# Pseudomonas phage phiKZ PHIKZ267 (Q8SCP5)

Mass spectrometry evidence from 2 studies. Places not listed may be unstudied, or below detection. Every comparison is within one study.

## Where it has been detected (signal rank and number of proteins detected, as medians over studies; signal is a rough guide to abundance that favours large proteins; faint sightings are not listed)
• cultured cells (Pseudomonas aeruginosa with Pseudomonas phage phiKZ) — #1700 of 2700 (1 study)

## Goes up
• phiKZ infection (5 min) vs uninfected, without Juk [Pseudomonas aeruginosa cells grown in culture]: 5.1-fold (n=3)

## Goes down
• Juk-expressing vs Juk-lacking cells, both infected with phiKZ for 5 min [Pseudomonas aeruginosa cells grown in culture]: 2.9-fold (n=3)